# Caenorhabditis elegans KiDINs220 (Vertebrate scaffold protein) homolog (kdin-1)

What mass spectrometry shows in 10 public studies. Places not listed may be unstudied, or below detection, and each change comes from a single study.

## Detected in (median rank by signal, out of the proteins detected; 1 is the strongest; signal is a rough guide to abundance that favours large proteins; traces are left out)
- intestine  #1400 of 2100 (1 study)
- whole animal  #2700 of 5500 (2 studies, 2400 to 3000)
- whole organism  #2600 of 4500 (3 studies, 2400 to 3400)
- young adult  #2900 of 5200 (2 studies, 2600 to 3100)
- whole body  #3100 of 5100 (2 studies, 3000 to 3200)

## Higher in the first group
- adult day 12 vs adult day 2, both control RNAi [whole adult Caenorhabditis elegans worms fed E. coli HT115]: 1.9x (n=5)

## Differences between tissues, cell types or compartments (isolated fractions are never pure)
- gonad vs intestine, single-worm tissue [Caenorhabditis elegans]: quantified only in intestine, 1 worm (n=6)
- gonad vs intestine, tissue pooled from five worms [Caenorhabditis elegans]: quantified only in intestine, 5 worms (n=4)